natriuretic peptide A (NPPA) in Sus scrofa [ENSSSCP00000003721]

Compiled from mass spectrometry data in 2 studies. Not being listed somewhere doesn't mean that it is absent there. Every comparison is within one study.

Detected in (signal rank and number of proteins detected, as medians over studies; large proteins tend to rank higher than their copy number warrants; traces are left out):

- heart: rank 52 of 2400 (1 study)
- right atrium: rank 160 of 5200 (1 study)
- left atrium: rank 180 of 5200 (1 study)
- right ventricle: rank 1900 of 5000 (1 study)
- left ventricle: rank 2800 of 5000 (1 study)

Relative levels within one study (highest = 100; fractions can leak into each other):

- right atrium 100, left atrium 86, right ventricle 3, left ventricle 1

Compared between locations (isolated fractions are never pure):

- left atrium vs left ventricle — heart tissue biopsies of pigs — 91x higher (n=3)
- right atrium vs right ventricle — heart tissue biopsies of pigs — 32x higher (n=3)